**Rattus norvegicus Mbip – MAP3K12 binding inhibitory protein 1**

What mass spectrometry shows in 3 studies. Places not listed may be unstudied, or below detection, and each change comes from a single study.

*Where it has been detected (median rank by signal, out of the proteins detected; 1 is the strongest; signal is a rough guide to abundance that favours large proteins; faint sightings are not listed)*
* heart primordium; no. 4500 of 7200 (1 study)
* INS-1E cells; no. 6300 of 10000 (1 study)

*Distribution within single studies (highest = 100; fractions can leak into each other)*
* fractions of INS-1E cells: nucleus 100, membranes 71, whole 33

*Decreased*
* thapsigargin 200 nM (16 h) vs untreated [rat INS-1E insulinoma cells]: 1.4× (n=2)
* thapsigargin 200 nM (24 h) vs untreated [rat INS-1E insulinoma cells]: 1.6× (n=2)

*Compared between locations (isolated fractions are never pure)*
* membrane fraction vs total lysate [Rattus norvegicus INS-1E cells]: 1.8× higher (n=3)
* nucleus vs total lysate [Rattus norvegicus INS-1E cells]: 2.6× higher (n=3)